Acyl-CoA synthetase long chain family member 1 (G1SPB6), Oryctolagus cuniculus

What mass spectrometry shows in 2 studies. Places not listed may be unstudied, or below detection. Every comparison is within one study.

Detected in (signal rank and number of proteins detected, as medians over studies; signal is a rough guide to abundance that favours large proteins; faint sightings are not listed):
- liver (Oryctolagus cuniculus with Rabbit haemorrhagic disease virus) — rank 400 of 1200 (1 study)
- heart left ventricle — rank 1100 of 4300 (1 study)
- liver — rank 790 of 1100 (1 study)